patD (Gamma-aminobutyraldehyde dehydrogenase) in Escherichia coli

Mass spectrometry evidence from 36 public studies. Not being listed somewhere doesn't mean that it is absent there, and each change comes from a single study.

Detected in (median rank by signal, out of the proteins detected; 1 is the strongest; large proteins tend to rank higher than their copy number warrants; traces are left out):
- biofilm — no. 200 of 2100 (2 studies, 26 to 360)
- adhered cells — no. 200 of 1000 (1 study)
- cultured cells (Escherichia coli with Piromyces finnis) — no. 320 of 1600 (1 study)
- bdelloplasts (Escherichia coli with Bdellovibrio bacteriovorus) — no. 240 of 670 (1 study)
- cultured cells (Escherichia coli with Escherichia phage hildybeyeler) — no. 470 of 2400 (1 study)
- cultured cells — no. 640 of 2000 (28 studies, middle half 380 to 1100)
- cultured cells (Escherichia coli with Escherichia virus T7) — no. 1300 of 2700 (1 study)

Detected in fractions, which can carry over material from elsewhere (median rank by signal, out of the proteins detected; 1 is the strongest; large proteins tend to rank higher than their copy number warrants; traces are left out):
- cultured cells, soluble high molecular weight fraction — no. 160 of 1800 (1 study)

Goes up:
- uropathogenic Escherichia coli CFT073 cells grown in MOPS glucose minimal medium; fur ryhB double deletion vs wild type, anaerobic growth: 1.5x (n=3)
- Escherichia coli BW25113 cells grown in Mueller Hinton broth, stationary phase; tolC ybjP double deletion vs wild type, stationary phase: 1.7x (n=3)

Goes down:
- Escherichia coli cells; pta mutant vs wild type: 3.2x (n=3)
- Escherichia coli K-12 cells; editing-deficient IleRS vs wild-type IleRS, both with clpB deletion and valine added: 2.4x (n=4)
- Escherichia coli K-12 cells; editing-deficient IleRS vs wild-type IleRS, both with clpB deletion and norvaline added: 2.2x (n=4)
- Escherichia coli K-12 cells; valine added vs no addition, editing-deficient IleRS with clpB deletion: 2.1x (n=4)
- Escherichia coli K-12 cells; norvaline added vs no addition, editing-deficient IleRS with clpB deletion: 2.4x (n=4); this study has 2 more such comparisons
- Escherichia coli W3110 Δrha cells carrying a rhamnose-inducible expression vector, grown in LB; periplasmic hGH production (DsbA signal peptide) vs empty vector: 3.2x (n=3)
- Escherichia coli W3110 Δrha cells carrying a rhamnose-inducible expression vector, grown in LB; periplasmic hGH production (Hbp signal peptide) vs empty vector: 2.8x (n=3)
- Escherichia coli K-12 cells growing in LB; 90 min outgrowth vs stationary phase (0 min): 7.3x (n=2)
- Escherichia coli K-12 MG1655 cells grown in Gutnick minimal medium and nitrogen-starved for 24 h; hfq deletion vs wild type: 1.7x (n=3)
- Escherichia coli K-12 MG1655 cultures; lon E240K suppressor vs rnpA49 parent, both at 30 C: 1.5x (n=2)
- Escherichia coli K-12 MG1655 cultures; lon E240K suppressor vs rnpA49 parent, both at 40 C: 1.7x (n=2)